26S proteasome non-ATPase regulatory subunit 8 (PSMD8) in Bos taurus [Q3SYT7]

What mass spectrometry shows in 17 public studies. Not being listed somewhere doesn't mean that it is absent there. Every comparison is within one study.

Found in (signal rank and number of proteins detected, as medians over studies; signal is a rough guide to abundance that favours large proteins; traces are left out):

  myoblasts	#840 of 4800 (1 study)
  submandibular gland	#680 of 3100 (1 study)
  granulosa cells	#850 of 4100 (1 study)
  MDBK cells (Bos taurus with Caprine alphaherpesvirus 1)	#770 of 3100 (1 study)
  MDBK cells	#770 of 3100 (1 study)
  blastocyst	#800 of 2300 (1 study)
  arcuate nucleus	#1100 of 4300 (1 study)
  anterior pituitary	#1200 of 3800 (1 study)
  cumulus cells	#930 of 2100 (1 study)
  peripheral blood lymphocytes	#960 of 1900 (1 study)
  sperm	#950 of 1700 (3 studies, 770 to 1100)
  rumen epithelium	#1500 of 3000 (1 study)
  kidney	#2000 of 5200 (1 study)
  testis	#2000 of 4400 (1 study)

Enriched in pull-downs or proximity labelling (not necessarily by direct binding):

  anti-alpha4s pull-down vs OX8 control antibody pull-down [immunoprecipitates from bovine testis]: 25x (n=4)

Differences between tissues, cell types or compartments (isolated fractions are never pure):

  outer cortex region 1 vs outer cortex region 2 [insoluble fraction of lens cortex fiber cells from bovine lenses]: 1.8x lower (n=4)